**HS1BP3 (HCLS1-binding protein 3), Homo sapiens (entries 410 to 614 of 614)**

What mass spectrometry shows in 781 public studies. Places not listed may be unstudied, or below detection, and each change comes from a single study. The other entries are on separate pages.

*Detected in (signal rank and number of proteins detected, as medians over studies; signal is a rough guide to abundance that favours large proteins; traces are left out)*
  A375 cells [#3700 of 6200 (10 studies, middle half 3100 to 4300)]
  midbrain organoids [#3800 of 6300 (1 study)]
  hepatic stellate cells [#3800 of 6400 (1 study)]
  HCCLM3 cells [#3600 of 5800 (1 study)]
  thoracic aorta [#3900 of 6800 (1 study)]
  SEM cells [#4300 of 8100 (1 study)]
  HEK293 Flp-In cells [#4400 of 8400 (1 study)]
  skeletal muscle [#3300 of 4900 (2 studies, 3200 to 3500)]
  embryoid bodies [#4100 of 7200 (1 study)]
  HFF-1 cells (Homo sapiens with Human betaherpesvirus 5) [#3400 of 5100 (1 study)]
  stem cell-derived cerebral organoids [#3600 of 5600 (1 study)]
  perirhinal cortex [#3400 of 4900 (1 study)]
  GP2d cells [#3800 of 6200 (1 study)]
  DKFZ-BT40 cells [#3600 of 5600 (1 study)]
  Merkel cell carcinoma xenograft tumor (Homo sapiens with Mus musculus) [#5000 of 11000 (1 study)]
  HUVEC-CS cells [#3700 of 5900 (1 study)]
  HaCaT cells [#4400 of 8400 (3 studies, 4300 to 4900)]
  colon organoids [#4200 of 7500 (1 study)]
  OECM-1 cells [#4000 of 6700 (1 study)]
  Ishikawa cells [#3600 of 5400 (2 studies, 2600 to 4600)]
  OVCAR-8 cells [#3800 of 6000 (1 study)]
  MCF7 and T47D cells [#4200 of 7400 (1 study)]
  OCI-AML5 cells [#3800 of 5900 (1 study)]
  iPSC-derived endothelial cells [#4100 of 6700 (1 study)]
  pericytes [#4000 of 6500 (1 study)]
  tumor pericytes [#3800 of 5600 (1 study)]
  articular chondrocytes [#4300 of 7200 (1 study)]
  BT-20 cells [#4500 of 8100 (1 study)]
  hTERT RPE-1 cells [#4500 of 7800 (2 studies, 4000 to 4900)]
  peripheral blood AML blasts [#3800 of 5500 (1 study)]
  Ewing sarcoma cells [#4300 of 7300 (1 study)]
  RS4;11 cells [#3900 of 5800 (1 study)]
  T-REx-293 cells [#4300 of 7100 (2 studies, 3300 to 5200)]
  pancreatic neuroendocrine neoplasm [#4300 of 7000 (1 study)]
  mesangial cells [#4200 of 6800 (1 study)]
  H441 cells [#4400 of 7600 (1 study)]
  interventricular septum [#3800 of 5400 (1 study)]
  induced pluripotent stem cells [#4500 of 7800 (10 studies, middle half 4000 to 4700)]
  SW620 cells [#4200 of 6800 (3 studies, 3400 to 4500)]
  SK-N-BE(2) cells (Homo sapiens with Human alphaherpesvirus 3) [#3800 of 5600 (1 study)]
  urothelial cells [#4500 of 7500 (1 study)]
  metastatic pancreatic ductal adenocarcinoma tumor [#4300 of 7000 (1 study)]
  PL-21 cells [#3900 of 5700 (1 study)]
  urothelial cells (Homo sapiens with BK polyomavirus) [#4500 of 7500 (1 study)]
  ovarian clear cell carcinoma cells [#4100 of 6100 (1 study)]
  HPAC cells [#4100 of 6100 (1 study)]
  EOL-1 cells [#4000 of 5900 (1 study)]
  SNU-C5 cells [#4700 of 8000 (1 study)]
  colon cancer cells [#4200 of 6100 (1 study)]
  SNU-C5 cells (Homo sapiens with Escherichia coli) [#5100 of 9100 (1 study)]
  ARPE-19 cells [#4900 of 8300 (1 study)]
  prostate cancer organoids [#4500 of 7100 (1 study)]
  OCI-AML2 cells [#4200 of 6100 (1 study)]
  glioma stem cells [#5000 of 8500 (2 studies, 4900 to 5200)]
  HaCaT cells (Homo sapiens with Human alphaherpesvirus 1) [#4500 of 6600 (1 study)]
  BLM cells [#4800 of 7700 (1 study)]
  cultured cancer cells [#5100 of 8300 (1 study)]
  T-ALL cells [#4900 of 7500 (1 study)]
  SU.86.86 cells [#5000 of 7900 (1 study)]
  renal proximal tubular epithelial cells [#5000 of 7500 (1 study)]
  renal proximal tubular epithelial cells (Homo sapiens with BK polyomavirus) [#5000 of 7500 (1 study)]
  NCI-H660 cells [#5600 of 9500 (1 study)]
  1BR3-hTERT cells [#5000 of 7400 (1 study)]
  iPSC-derived neuronal cells [#5100 of 7600 (1 study)]
  prefrontal cortex [#5600 of 8500 (1 study)]
  293T cells (Homo sapiens with Severe acute respiratory syndrome coronavirus 2) [#5300 of 7600 (1 study)]
  iPSC-derived astrocytes (Homo sapiens with JC polyomavirus) [#5300 of 7600 (1 study)]

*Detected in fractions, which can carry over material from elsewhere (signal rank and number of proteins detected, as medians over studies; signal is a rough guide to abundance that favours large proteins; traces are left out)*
  LNCaP cells, extracellular vesicles [#590 of 3800 (1 study)]
  PC-3 cells, extracellular vesicles [#580 of 3600 (1 study)]
  BEAS-2B cells, cytoplasm [#1100 of 3800 (1 study)]
  LS1034 cells, culture medium [#1400 of 5700 (1 study)]
  foreskin fibroblasts, cytoplasm [#1500 of 5900 (1 study)]
  engineered vascular tissue, ECM-enriched extract (guanidine) [#1800 of 7800 (1 study)]
  angular gyrus, sarkosyl-insoluble fraction [#2000 of 7500 (1 study)]
  engineered vascular tissue, soluble extract [#2100 of 8100 (1 study)]

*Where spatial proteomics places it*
  cytosol [U2OS cells, HEK293 cells, SGBS adipocytes, SGBS preadipocytes, iNeurons, A549 cells]

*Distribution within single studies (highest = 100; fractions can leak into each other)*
  pleura cancer cell lines 100, kidney cancer cell lines 83, skin cancer cell lines 71, autonomic ganglia cancer cell lines 64, down to esophagus cancer cell lines 31
  HCC1419 cells 100, MDA-MB-157 cells 77, T47D cells 50, HCC1143 cells 49, down to HCC38 cells 37
  SUM185PE cells 100, BT-549 cells 72, MDA-MB-468 cells 69, HCC1599 cells 57, down to HCC2157 cells 45
  foreskin fibroblasts 100, embryoid bodies 83, embryonic stem cells 57
  embryoid bodies 100, foreskin fibroblasts 87, embryonic stem cells 51
  U-937 cells 100, ML-2 cells 39, MM6 cells 38, Mono-Mac-6 cells 35, down to PLB-985 cells 6
  SH-4 cells 100, G-361 cells 81, SK-MEL-1 cells 51, SK-MEL-3 cells 45, down to RPMI-7951 cells 21
  COG-LL-394h cells 100, Kasumi-10 cells 97, COG-LL-355h cells 92, TALL-104 cells 89, down to MOLT-4 cells 30
  COR-L24 cells 100, TT cells 61, KYSE-270 cells 41, SU.86.86 cells 15
  HEK293T cells 100, SK-N-AS cells 78, CAL-33 cells 45, Jurkat cells 25
  HLF cells 100, HLE cells 83, PLC/PRF/5 cells 79, HepG2 cells 75, down to SNU-387 cells 14
  SK-MEL-2 cells 100, NCI-H2030 cells 97, LPS141 cells 86, MCF7 cells 85, down to BLM cells 24
  PANC-1 cells 100, AsPC-1 cells 93, Panc 10.05 cells 80, MIA PaCa-2 cells 44, down to SW1990 cells 15
  HLF cells 100, HLE cells 83, PLC/PRF/5 cells 79, HepG2 cells 75, down to SNU-387 cells 13
  IGROV1 cells 100, JHOC-5 cells 86, SK-OV-3 cells 79, A2780 cells 65, down to NIH:OVCAR-3 cells 34

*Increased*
  human 22Rv1 prostate cancer cells; PeS-9 (4 µM, 48 h) vs DMSO vehicle: 3.3-fold (n=3)
  human A375 melanoma cells; vemurafenib (24 h) vs untreated: 1.6-fold (n=3)
  human A431 epidermoid carcinoma cells; gefitinib (48 h) vs untreated, both with control siRNA: 1.3-fold (n=3)
  human A549 lung adenocarcinoma cells; dexamethasone (1 µM, 48 h) vs untreated: 1.6-fold (n=4)
  human A549 lung carcinoma cells; cisplatin vs dimethylformamide vehicle: 1.7-fold (n=5)
  primary human brain astrocytes cultured from healthy cortical tissue; HIV-1 and SARS-CoV-2 co-infection vs mock: 1.3-fold (n=3)
  human Calu-3 cells; SARS-CoV-2 infection (24 h) vs mock: 1.7-fold (n=3)
  engineered cardiac microtissues from human embryonic stem cell-derived cardiomyocytes and fibroblasts; hESC-macrophage engraftment vs no macrophages, day 3: 1.8-fold (n=7)
  engineered cardiac microtissues from human embryonic stem cell-derived cardiomyocytes and fibroblasts; hESC-macrophage engraftment vs no macrophages, day 14: 1.6-fold (n=9)
  cultured human cells (FamB set); Torin plus ATR inhibitor vs Torin alone: 1.4-fold (n=4)
  human neural stem cells differentiated in culture for 14 days vs human neural stem cells in culture; 14 days of differentiation (PBS) vs undifferentiated: 1.6-fold (n=3)
  human neocortex-derived neuroepithelial stem cell cultures; 30 days of differentiation vs undifferentiated stem cells: 3-fold (n=3)
  human neocortex-derived neuroepithelial stem cell cultures; 90 days of differentiation vs undifferentiated stem cells: 3-fold (n=3)
  embryoid bodies differentiated from human H9 embryonic stem cells vs human H9 embryonic stem cells; embryoid body differentiation vs undifferentiated stem cells: 1.4-fold (n=3)
  embryoid bodies differentiated from human HS980 embryonic stem cells vs human HS980 embryonic stem cells; embryoid body differentiation vs undifferentiated stem cells: 1.9-fold (n=3)
  patient-derived GNS166 glioma stem cells cultured as adherent neural stem cell cultures; 5 µM FRB44 vs untreated: 2-fold (n=4)
  patient-derived GNS166 glioma stem cells cultured as adherent neural stem cell cultures; 5 µM FRB56 vs untreated: 2.1-fold (n=4)
  human Hap1 cells; chloroquine vs untreated, both DDI2 knockout: 1.5-fold (n=2)
  human HCC827 lung adenocarcinoma cells; gefitinib-resistant HCC827/GR vs parental HCC827: 2.2-fold (n=3)
  human HEK293T cells; chronic heat stress 39 °C for 4 days vs 37 °C, Hsp90β knockout: 1.5-fold (n=3)
  immature hepatocytes (day 16 of differentiation) derived from human embryonic stem cells; HNF4A DNA-binding domain deletion vs wild type, at day 16: 1.7-fold (n=4)
  human HL-60 acute myeloid leukemia cells; venetoclax-azacitidine resistant subline vs parental: 2.1-fold (n=4)
  secreted proteins in serum-free conditioned medium of human HS-5 bone marrow stromal cells; LYN knockout vs wild type: quantified only in LYN KO (n=3)
  human imBMEP-A immortalized bone marrow erythroid progenitor cells; day 7 vs day 0 of differentiation: 2.5-fold (n=8)
  proliferative early-passage human IMR90 lung fibroblasts; serum starvation (0.01% FBS, 1 day) vs complete medium: 1.5-fold (n=3)
  induced hepatocytes differentiated from human iPSCs in culture vs human induced pluripotent stem cells; induced hepatocytes vs iPSCs, both control: 1.6-fold (n=5)
  human hiPSC-derived Ngn2-induced neurons vs human hiPSCs; Ngn2-induced neurons (18 days) vs hiPSCs: 2.1-fold (n=2)
  H9 human embryonic stem cells differentiating into induced neurons by NGN2 induction; day 1 vs day 0 of neuronal differentiation: 1.3-fold (n=2)
  H9 human embryonic stem cells differentiating into induced neurons by NGN2 induction; day 2 vs day 0 of neuronal differentiation: 1.9-fold (n=2)
  H9 human embryonic stem cells differentiating into induced neurons by NGN2 induction; day 4 vs day 0 of neuronal differentiation: 1.8-fold (n=2)
  H9 human embryonic stem cells differentiating into induced neurons by NGN2 induction; day 6 vs day 0 of neuronal differentiation: 1.7-fold (n=2); this study has 3 more such comparisons
  human iPSC-derived cells carrying doxycycline-inducible NGN2, cultured feeder-free; day 7 of neuronal induction vs undifferentiated iPSCs: 2.3-fold (n=3)
  human iPSC-derived cells carrying doxycycline-inducible NGN2, cultured feeder-free; day 14 of neuronal induction vs undifferentiated iPSCs: 1.9-fold (n=3)
  human induced pluripotent stem cells differentiated into keratinocytes in culture; day 17 of differentiation vs day 0: 1.9-fold (n=5)
  human KOLF2.1J iPSCs differentiated into neurons in culture; day 14 of neuronal differentiation vs undifferentiated iPSCs: 1.5-fold (n=5)
  human Ff-I01 iPSCs differentiated into hepatocyte-like cells in 2D culture; day 4 of differentiation vs day 0 iPSCs: 2.3-fold (n=2)
  human Ff-I01 iPSCs differentiated into hepatocyte-like cells in 2D culture; day 21 of differentiation vs day 0 iPSCs: 2.4-fold (n=3)
  human jejunal enteroids derived from adult stem cells; apical-out suspension culture vs Matrigel culture, both in differentiation medium for 6 days: 3.5-fold (n=4)
  immortalized human KM155C25 skeletal muscle satellite cells; differentiation day 1 (24 h) vs proliferating myoblasts (day -1): 1.5-fold (n=3)
  immortalized human KM155C25 skeletal muscle satellite cells; differentiation day 2 (48 h) vs proliferating myoblasts (day -1): 1.5-fold (n=3)
  immortalized human KM155C25 skeletal muscle satellite cells; differentiation day 3 (72 h) vs proliferating myoblasts (day -1): 1.4-fold (n=3)
  immortalized human KM155C25 skeletal muscle satellite cells; differentiation day 4 (96 h) vs proliferating myoblasts (day -1): 1.4-fold (n=3)
  formalin-fixed paraffin-embedded liver tissue from patients with hepatocellular carcinoma; lymphocyte-rich hepatocellular carcinoma vs adjacent normal tissue: 1.6-fold (n=13)
  human LM3 hepatocellular carcinoma cells; MALAT1 knockdown vs negative control: quantified only in MALAT1 knockdown (n=3)
  human LUHMES cells differentiated towards neurons in culture; day 15 of differentiation vs day 0, wild type: 4.1-fold (n=3)
  human MCF10A cells; TGF-β1 (10 days) vs untreated: 1.9-fold (n=2)
  human MDA-MB-231 breast cancer cells; palbociclib (7 days) vs DMSO, in serum-containing medium: 1.7-fold (n=2)
  human MDA-MB-231 breast cancer cells; palbociclib (7 days) vs DMSO, serum-free medium for the last 24 h: 1.7-fold (n=3)
  human MDA-MB-231 triple-negative breast cancer cells; radioresistant vs parental (radiosensitive): 3.7-fold (n=3)
  primary human monocyte-derived macrophages differentiated in vitro from blood CD14+ monocytes; M2a (M-CSF, then IL-4 and IL-13) vs M1 (GM-CSF, then LPS and IFN-γ): 2.8-fold (n=4)
  primary human monocyte-derived macrophages differentiated in vitro from blood CD14+ monocytes; M2c (M-CSF, then IL-10) vs M1 (GM-CSF, then LPS and IFN-γ): 2.5-fold (n=4)
  human OCI-Ly8 diffuse large B cell lymphoma cells; DOT1L inhibitor plus EZH2 inhibitor vs DMSO: 1.9-fold (n=4)
  human PANC-1 pancreatic cancer cells; RMC-7977 (168 h) vs DMSO: 1.7-fold (n=3)
  pancreatic cells differentiated in vitro from human embryonic stem cell line HUES8; day 59 duct-like organoids vs day 13 pancreatic progenitors: 1.6-fold (n=3)
  human ReNcell neural stem cells differentiated into neurons; day 3 vs day 0 of neuronal induction, 2D culture: 2.3-fold (n=2)
  human ReNcell neural stem cells differentiated into neurons; day 8 vs day 0 of neuronal induction, 2D culture: 2.3-fold (n=2)
  human ReNcell neural stem cells differentiated into neurons; day 18 vs day 0 of neuronal induction, 2D culture: 2.1-fold (n=2)
  human ReNcell neural stem cells differentiated into neurons; day 3 vs day 0 of neuronal induction, 3D culture: 1.4-fold (n=2); this study has 2 more such comparisons
  human SH-SY5Y neuroblastoma cells; FT671 vs DMSO, undifferentiated: 1.7-fold (n=3)
  human SH-SY5Y neuroblastoma cells; differentiation for 10 days vs undifferentiated, wild type: 1.9-fold (n=3)
  human SU-DHL-6 diffuse large B cell lymphoma cells; DOT1L inhibitor plus EZH2 inhibitor vs DMSO: 1.5-fold (n=4)

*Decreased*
  primary B cells isolated from human peripheral blood and cultured; EBV infection (4 days) vs uninfected: 2.2-fold (n=3)
  primary B cells isolated from human peripheral blood and cultured; EBV infection (7 days) vs uninfected: 1.9-fold (n=3)
  primary B cells isolated from human peripheral blood and cultured; EBV infection (14 days) vs uninfected: 1.8-fold (n=3)
  sorted CD14++CD16- classical blood monocytes of adults; ARDS vs healthy control: 7.6-fold (n=4)
  primary normal human bronchial epithelial cells (NHBE) grown in culture; DZNep vs vehicle, SARS-CoV infected: 1.7-fold (n=6)
  human C3A hepatocellular carcinoma cells; 3D culture vs 2D culture: 2.2-fold (n=3)
  pan-cytokeratin-positive keratinocytes laser-microdissected from FFPE skin biopsies of people; toxic epidermal necrolysis vs healthy skin: 1.8-fold (n=5)
  human HEK293T cells; cysteine-free medium vs complete medium (24 h): 1.6-fold (n=4)
  3D spheroids of primary human hepatocytes; serum-free substitute vs fetal bovine serum at seeding, 2 weeks culture: 1.5-fold (n=4)
  human HFFF-TERT fibroblasts; MG132 (from 2 h after infection) vs no MG132, in vaccinia virus infection at 12 h: 1.3-fold (n=3)
  human HMC3 microglial cells; narciclasine (24 h) vs DMSO: 1.8-fold (n=3)
  human induced pluripotent stem cells 201B7 vs human dermal fibroblasts HDF1388 in culture; iPSC 201B7 vs parental dermal fibroblasts: 5.3-fold (n=3)
  infrarenal abdominal aorta tissue from human adults; aneurysm tissue without thrombus vs control aorta: 1.7-fold (n=5)
  human iPSC-derived cardiomyocytes; day 60 vs day 5 of maturation, cTnC D65A mutant: quantified only in D65A day 5 (n=3)
  human K029A melanoma cells; chronic BRAF-inhibitor resistant vs parental, both DMSO-treated: 2.5-fold (n=3)
  human K562 chronic myeloid leukemia cells and their imatinib-resistant derivative ImR; imatinib-resistant ImR vs parental K562, both drug-free: 1.8-fold (n=4)
  surgically resected lung tissue from lung adenocarcinoma patients; lung adenocarcinoma vs matched adjacent normal lung: 3.5-fold (n=22)
  early-stage non-small cell lung cancer tumours; large cell neuroendocrine carcinoma vs adenocarcinoma: 1.4-fold (n=10)
  human MCF7 breast cancer cells; long-term estrogen-deprived (LTED) vs parental, both serum-starved and unstimulated: 1.7-fold (n=3)
  human MCF7 breast cancer cells; tamoxifen-resistant (TAMR) vs parental, both serum-starved and unstimulated: 2-fold (n=3)
  human MCF7 breast cancer cells; tamoxifen-resistant (TAMR) cells with 4-hydroxytamoxifen vs parental cells in normal medium: 1.8-fold (n=3)
  human induced pluripotent stem cell-derived retinal pigment epithelium monolayers; 48 h after enzymatic dissociation vs undissociated monolayer: 1.3-fold (n=3)
  human RPE1 cells arrested in G1 with palbociclib; palbociclib alone (enlarged) vs palbociclib plus Torin1 for 6 days: 1.6-fold (n=3)
  human RPE1 cells arrested in G1 with palbociclib; enlarged cells vs contact-inhibited cells, both in palbociclib for 6 days: 1.3-fold (n=3)
  in vitro stimulated primary human T cells; chronic vs acute stimulation at day 6: 2.4-fold (n=3)
  PMA-differentiated human THP-1 macrophages; MVA infection (12 h) vs mock-infected (12 h): 1.3-fold (n=2)

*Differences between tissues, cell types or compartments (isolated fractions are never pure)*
  guanidine-HCl extracts of thoracic aortic aneurysm tissue from patients; anion exchange early peak vs protein extract: 19-fold higher (n=3)
  archival FFPE triple-negative breast cancer tissue, laser-microdissected cellular neighborhoods; immune-enriched vs tumor-enriched cellular neighborhood: 1.5-fold higher (n=4)
  Homo sapiens CD4+ T cells; nucleus vs cytosol, resting cells: 2.8-fold lower (n=3)
  Homo sapiens CD4+ T cells; membrane/organelle fraction vs cytosol, resting cells: 3-fold lower (n=3)
  Homo sapiens; foreskin fibroblasts vs H9 embryonic stem cells: 1.7-fold higher (n=3)
  Homo sapiens; foreskin fibroblasts vs HS980 embryonic stem cells: 1.7-fold higher (n=3)
  Homo sapiens foreskin fibroblasts; nuclear vs cytoplasmic fraction, mock-infected: 5.5-fold lower (n=3)
  Homo sapiens HEK293F cells; nuclear fraction vs cytoplasmic fraction: 2.8-fold lower (n=4)
  Homo sapiens; HepG2 cells vs PH5CH hepatocytes: 1.6-fold higher (n=3)
  Homo sapiens; HLE cells vs PH5CH hepatocytes: 1.8-fold higher (n=3)
  Homo sapiens; HUVECs vs iPSCs: 3.5-fold higher (n=3)
  Homo sapiens; hiPS cells vs HEK293 cells, both carrying inducible KRAB-dCas9: 2.4-fold lower (n=3)
  Homo sapiens iPSC-derived cortical neurons; neurites vs somata, wild-type ZNF804A: 1.6-fold higher (n=5)
  human neural stem cells; nucleus vs whole cell input: 1.7-fold lower (n=4)
  human neural stem cells; nucleus vs cytosol: 1.9-fold lower (n=4)

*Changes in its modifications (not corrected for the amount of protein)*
  K337 acetylation (Q53T59): human HAP1 cells; HDAC3 knockout with catalytically inactive HDAC3 vs wild type: 1.7-fold higher (n=3)
  S194 phosphorylation (Q53T59): human OVCAR5 ovarian cancer cells; cisplatin for 24 h vs untreated, V5 control cells: 1.9-fold lower (n=4)
  S194 phosphorylation (Q53T59): differentiated human SGBS adipocytes at day 12; 2 µM rosiglitazone vs solvent control: 1.9-fold higher (n=4)
  S194 phosphorylation (Q53T59): differentiated human SGBS adipocytes at day 12 vs human SGBS preadipocytes; differentiated adipocytes (solvent) vs preadipocytes: 16-fold higher (n=4)
  S194 phosphorylation (Q53T59): human skin-derived mast cells cultured from skin; SCF (30 min) vs untreated: 4.6-fold higher (n=3)
  S194 phosphorylation (Q53T59): human skin-derived mast cells cultured from foreskin tissue; SCF (30 min) vs untreated: 4.6-fold higher (n=3)
  S249 phosphorylation (Q53T59): FACS-sorted erythroid cells from in vitro differentiation of human CD34+ hematopoietic stem and progenitor cells; orthochromatic stage vs polychromatophilic stage: 2.9-fold higher (n=4)
  S3 phosphorylation (Q53T59): human ML-1 cells; 10% serum (10 min) vs untreated: 1.6-fold higher (n=4)
  S3 phosphorylation (Q53T59): human retinal pigment epithelial cells; okadaic acid vs untreated: 1.7-fold higher (n=3)
  S3 phosphorylation (Q53T59): human skin-derived mast cells cultured from skin; SCF (30 min) vs untreated: 2.3-fold higher (n=3)
  S3 phosphorylation (Q53T59): human skin-derived mast cells cultured from foreskin tissue; SCF (30 min) vs untreated: 2.3-fold higher (n=3)
  T137 phosphorylation (Q53T59): human DLD-1 cells; 10% serum (10 min) vs untreated: 2.9-fold lower (n=4)